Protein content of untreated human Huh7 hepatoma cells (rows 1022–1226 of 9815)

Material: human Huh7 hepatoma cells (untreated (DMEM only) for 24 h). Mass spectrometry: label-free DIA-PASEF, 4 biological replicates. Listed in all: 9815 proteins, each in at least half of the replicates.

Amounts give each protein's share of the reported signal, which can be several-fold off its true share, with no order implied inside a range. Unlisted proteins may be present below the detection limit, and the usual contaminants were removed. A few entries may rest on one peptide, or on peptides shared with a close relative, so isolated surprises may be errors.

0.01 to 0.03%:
- ABCF1 – ATP-binding cassette sub-family F member 1
- ACADVL – Very long-chain specific acyl-CoA dehydrogenase, mitochondrial
- ADGRG6 – Adhesion G-protein coupled receptor G6
- ADI1 – Acireductone dioxygenase
- AGFG1 – Arf-GAP domain and FG repeat-containing protein 1
- AK4 – Adenylate kinase 4, mitochondrial
- AMPD2 – AMP deaminase 2
- ANPEP – Aminopeptidase N
- AP2B1 – AP-2 complex subunit beta
- AP3B1 – AP-3 complex subunit beta-1
- APEH – Acylamino-acid-releasing enzyme
- ARFIP1 – Arfaptin-1
- ARID3A – AT-rich interactive domain-containing protein 3A
- ARSL – Arylsulfatase L
- ATG3 – Ubiquitin-like-conjugating enzyme ATG3
- ATP13A1 – Endoplasmic reticulum transmembrane helix translocase
- ATP5PF – ATP synthase peripheral stalk subunit F6, mitochondrial
- ATP6V1G1 – V-type proton ATPase subunit G 1
- ATXN2L – Ataxin-2-like protein
- BAIAP2L1 – BAR/IMD domain-containing adapter protein 2-like 1
- BCAP31 – B-cell receptor-associated protein 31
- BRIX1 – Ribosome biogenesis protein BRX1 homolog
- BZW2 – eIF5-mimic protein 1
- CASP6 – Caspase-6
- CD63 – CD63 antigen
- CDC42EP1 – Cdc42 effector protein 1
- CLINT1 – Clathrin interactor 1
- CLTA – Clathrin light chain A
- CLUH – Clustered mitochondria protein homolog
- CMC1 – COX assembly mitochondrial protein homolog
- COASY – Bifunctional coenzyme A synthase
- COPS8 – COP9 signalosome complex subunit 8
- CPD – Carboxypeptidase D
- CPSF1 – Cleavage and polyadenylation specificity factor subunit 1
- CPSF7 – Cleavage and polyadenylation specificity factor subunit 7
- CSDE1 – Cold shock domain-containing protein E1
- CTSA – Lysosomal protective protein
- CTSC – Dipeptidyl peptidase 1
- CTTN – Src substrate cortactin
- CUTA – Protein CutA
- DAP3 – Small ribosomal subunit protein mS29
- DAZAP1 – DAZ-associated protein 1
- DCTN1 – Dynactin subunit 1
- DDAH1 – N(G),N(G)-dimethylarginine dimethylaminohydrolase 1
- DDX27 – Probable ATP-dependent RNA helicase DDX27
- DHRS7 – Dehydrogenase/reductase SDR family member 7
- DNAJA3 – DnaJ homolog subfamily A member 3, mitochondrial
- DNAJC13 – DnaJ homolog subfamily C member 13
- DNAJC7 – DnaJ homolog subfamily C member 7
- DRG1 – Developmentally-regulated GTP-binding protein 1
- EDC4 – Enhancer of mRNA-decapping protein 4
- EEF1A1 – Elongation factor 1-alpha 1
- EEF1A2 – Elongation factor 1-alpha 2
- EGFR – Epidermal growth factor receptor
- EIF2A – Eukaryotic translation initiation factor 2A
- EIF3M – Eukaryotic translation initiation factor 3 subunit M
- EIF4E – Eukaryotic translation initiation factor 4E
- ELAC2 – Zinc phosphodiesterase ELAC protein 2
- ELOC – Elongin-C
- EML4 – Echinoderm microtubule-associated protein-like 4
- ERLIN2 – Erlin-2
- ETF1 – Eukaryotic peptide chain release factor subunit 1
- EXOSC6 – Exosome complex component MTR3
- FAF2 – FAS-associated factor 2
- FAM91A1 – Protein FAM91A1
- FIS1 – Mitochondrial fission 1 protein
- FTL – Ferritin light chain
- GALNT2 – Polypeptide N-acetylgalactosaminyltransferase 2
- GATM – Glycine amidinotransferase, mitochondrial
- GET3 – ATPase GET3
- GGCX – Vitamin K-dependent gamma-carboxylase
- GNA11 – Guanine nucleotide-binding protein subunit alpha-11
- GNAI3 – Guanine nucleotide-binding protein G(i) subunit alpha-3
- H2AC21 – Histone H2A type 2-B
- HARS1 – Histidine--tRNA ligase, cytoplasmic
- HAT1 – Histone acetyltransferase type B catalytic subunit
- HAVCR2 – Hepatitis A virus cellular receptor 2
- HDGFL2 – Hepatoma-derived growth factor-related protein 2
- HGH1 – Protein HGH1 homolog
- HINT2 – Adenosine 5'-monophosphoramidase HINT2
- HNRNPUL1 – Heterogeneous nuclear ribonucleoprotein U-like protein 1
- HP1BP3 – Heterochromatin protein 1-binding protein 3
- HSDL2 – Hydroxysteroid dehydrogenase-like protein 2
- HUWE1 – E3 ubiquitin-protein ligase HUWE1
- IDI1 – Isopentenyl-diphosphate Delta-isomerase 1
- IMPA1 – Inositol monophosphatase 1
- ITPA – Inosine triphosphate pyrophosphatase
- JPT1 – Jupiter microtubule associated homolog 1
- KPNA4 – Importin subunit alpha-3
- LAD1 – Ladinin-1
- LAMB1 – Laminin subunit beta-1
- LBR – Delta(14)-sterol reductase LBR
- LRRC40 – Leucine-rich repeat-containing protein 40
- LRRC47 – Leucine-rich repeat-containing protein 47
- LRRK1 – Leucine-rich repeat serine/threonine-protein kinase 1
- LUC7L3 – Luc7-like protein 3
- MANF – Mesencephalic astrocyte-derived neurotrophic factor
- MAPK1 – Mitogen-activated protein kinase 1
- MCCC2 – Methylcrotonoyl-CoA carboxylase beta chain, mitochondrial
- MESD – LRP chaperone MESD
- MLEC – Malectin
- MPST – 3-mercaptopyruvate sulfurtransferase
- NADK2 – NAD kinase 2, mitochondrial
- NAGK – N-acetyl-D-glucosamine kinase
- NAT10 – RNA cytidine acetyltransferase
- NDUFA4 – Cytochrome c oxidase subunit NDUFA4
- NDUFA9 – NADH dehydrogenase [ubiquinone] 1 alpha subcomplex subunit 9, mitochondrial
- NLN – Neurolysin, mitochondrial
- NPTN – Neuroplastin
- NSF – Vesicle-fusing ATPase
- NSUN2 – RNA cytosine C(5)-methyltransferase NSUN2
- NT5C2 – Cytosolic purine 5'-nucleotidase
- NUP133 – Nuclear pore complex protein Nup133
- NUP160 – Nuclear pore complex protein Nup160
- NUP210 – Nuclear pore membrane glycoprotein 210
- OXSR1 – Serine/threonine-protein kinase OSR1
- P4HA1 – Prolyl 4-hydroxylase subunit alpha-1
- PACSIN2 – Protein kinase C and casein kinase substrate in neurons protein 2
- PALLD – Palladin
- PARVA – Alpha-parvin
- PCYOX1 – Prenylcysteine oxidase 1
- PFKP – ATP-dependent 6-phosphofructokinase, platelet type
- PGM1 – Phosphoglucomutase-1
- PIN1 – Peptidyl-prolyl cis-trans isomerase NIMA-interacting 1
- PIR – Pirin
- PLOD3 – Multifunctional procollagen lysine hydroxylase and glycosyltransferase LH3
- POFUT1 – GDP-fucose protein O-fucosyltransferase 1
- POLR2B – DNA-directed RNA polymerase II subunit RPB2
- POP1 – Ribonucleases P/MRP protein subunit POP1
- PPIL1 – Peptidyl-prolyl cis-trans isomerase-like 1
- PRKRA – Interferon-inducible double-stranded RNA-dependent protein kinase activator A
- PRPF40A – Pre-mRNA-processing factor 40 homolog A
- PSMF1 – Proteasome inhibitor PI31 subunit
- PTMS – Parathymosin
- PYGL – Glycogen phosphorylase, liver form
- QDPR – Dihydropteridine reductase
- QKI – KH domain-containing RNA-binding protein QKI
- RAB18 – Ras-related protein Rab-18
- RAB5A – Ras-related protein Rab-5A
- RABL2A/RABL2B – Rab-like protein 2A
- RANGAP1 – Ran GTPase-activating protein 1
- RBM4 – RNA-binding protein 4
- RDH11 – Retinol dehydrogenase 11
- RECQL5 – ATP-dependent DNA helicase Q5
- RFC4 – Replication factor C subunit 4
- RHOA – Transforming protein RhoA
- RNPS1 – RNA-binding protein with serine-rich domain 1
- RP2 – Protein XRP2
- RPA3 – Replication protein A 14 kDa subunit
- SAFB – Scaffold attachment factor B1
- SEC22B – Vesicle-trafficking protein SEC22b
- SEC24A – Protein transport protein Sec24A
- SF3B4 – Splicing factor 3B subunit 4
- SH3GL1 – Endophilin-A2
- SLC12A2 – Solute carrier family 12 member 2
- SLC1A5 – Neutral amino acid transporter B(0)
- SLC7A5 – Large neutral amino acids transporter small subunit 1
- SNRPB2 – U2 small nuclear ribonucleoprotein B''
- SNRPD2 – Small nuclear ribonucleoprotein Sm D2
- SNTB2 – Beta-2-syntrophin
- SORD – Sorbitol dehydrogenase
- SPCS1 – Signal peptidase complex subunit 1
- SRPRB – Signal recognition particle receptor subunit beta
- SRRT – Serrate RNA effector molecule homolog
- SRSF11 – Serine/arginine-rich splicing factor 11
- SRSF2 – Serine/arginine-rich splicing factor 2
- SRSF3 – Serine/arginine-rich splicing factor 3
- SRSF7 – Serine/arginine-rich splicing factor 7
- SRSF9 – Serine/arginine-rich splicing factor 9
- SSR3 – Translocon-associated protein subunit gamma
- STX3 – Syntaxin-3
- SUMF2 – Inactive C-alpha-formylglycine-generating enzyme 2
- TCAF1 – TRPM8 channel-associated factor 1
- TFAM – Transcription factor A, mitochondrial
- THBS1 – Thrombospondin-1
- THOC3 – THO complex subunit 3
- TIMM13 – Mitochondrial import inner membrane translocase subunit Tim13
- TIMM50 – Mitochondrial import inner membrane translocase subunit TIM50
- TMCO1 – Calcium load-activated calcium channel
- TMOD3 – Tropomodulin-3
- TMPO – Lamina-associated polypeptide 2, isoforms beta/gamma
- TOMM5 – Mitochondrial import receptor subunit TOM5 homolog
- TOMM70 – Mitochondrial import receptor subunit TOM70
- TOR1AIP1 – Torsin-1A-interacting protein 1
- TRA2A – Transformer-2 protein homolog alpha
- TRMT112 – Multifunctional methyltransferase subunit TRM112-like protein
- TSN – Translin
- TST – Thiosulfate sulfurtransferase
- TTLL12 – Tubulin--tyrosine ligase-like protein 12
- TUBA1C – Tubulin alpha-1C chain
- TXNL1 – Thioredoxin-like protein 1
- UBA2 – SUMO-activating enzyme subunit 2
- UBA6 – Ubiquitin-like modifier-activating enzyme 6
- UBR4 – E3 ubiquitin-protein ligase UBR4
- UCHL3 – Ubiquitin carboxyl-terminal hydrolase isozyme L3
- UPF1 – Regulator of nonsense transcripts 1
- USP10 – Ubiquitin carboxyl-terminal hydrolase 10
- USP39 – Ubiquitin carboxyl-terminal hydrolase 39
- VPS35 – Vacuolar protein sorting-associated protein 35
- WARS1 – Tryptophan--tRNA ligase, cytoplasmic
- XPNPEP1 – Xaa-Pro aminopeptidase 1
- YIPF5 – Protein YIPF5
- ZMPSTE24 – CAAX prenyl protease 1 homolog
- ZNF207 – BUB3-interacting and GLEBS motif-containing protein ZNF207
- ZNF69 – Zinc finger protein 69